**PF3D7_1329300 – Chromatin assembly factor 1 subunit B, putative, Plasmodium falciparum**

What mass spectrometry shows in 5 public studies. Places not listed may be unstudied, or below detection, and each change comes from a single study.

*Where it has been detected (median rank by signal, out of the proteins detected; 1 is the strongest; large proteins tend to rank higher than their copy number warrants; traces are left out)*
* stage V gametocytes — rank 900 of 2300 (1 study)
* asexual blood stage (Plasmodium falciparum with Homo sapiens) — rank 1700 of 5900 (1 study)
* gametocytes — rank 1800 of 4300 (1 study)
* cultured cells (Plasmodium falciparum with Homo sapiens) — rank 1500 of 2500 (1 study)
* cultured cells — rank 2000 of 3800 (2 studies, 1600 to 2400)

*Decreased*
* GID1 knockout vs wild type, in Plasmodium falciparum parasites in cultured human red blood cells, whole cell lysate: 1.6x (n=5)
* GID2 knockout vs wild type, in Plasmodium falciparum parasites in cultured human red blood cells, whole cell lysate: 1.6x (n=5)
* DPL deletion vs wild type, day 12, in Plasmodium falciparum IGP2 gametocytes in cultured human red blood cells: 2.1x (n=4)